## BCHE Carboxylic ester hydrolase in Canis lupus

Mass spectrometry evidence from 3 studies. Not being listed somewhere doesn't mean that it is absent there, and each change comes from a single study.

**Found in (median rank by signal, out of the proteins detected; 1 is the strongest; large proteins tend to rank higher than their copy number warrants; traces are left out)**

- cerebrospinal fluid	rank 470 of 1000 (1 study)
- mammary tumor	rank 940 of 2000 (1 study)

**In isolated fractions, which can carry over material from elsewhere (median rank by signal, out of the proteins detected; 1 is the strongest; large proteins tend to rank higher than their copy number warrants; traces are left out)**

- cerebrospinal fluid, SEC fraction 5	rank 220 of 1200 (1 study)

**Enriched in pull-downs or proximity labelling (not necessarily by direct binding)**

- Pals1-APEX2-EGFP with H2O2 (0 min) vs no-peroxide control [streptavidin pull-downs of APEX2 proximity-labelled proteins from MDCK-II cells]: quantified only in Pals1 0 min (n=3)

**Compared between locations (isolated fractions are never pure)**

- SEC fraction 3 vs SEC fraction 4 [pooled cerebrospinal fluid from dogs]: 6x lower (n=3)
- SEC fraction 3 vs SEC fraction 5 [pooled cerebrospinal fluid from dogs]: 28x lower (n=3)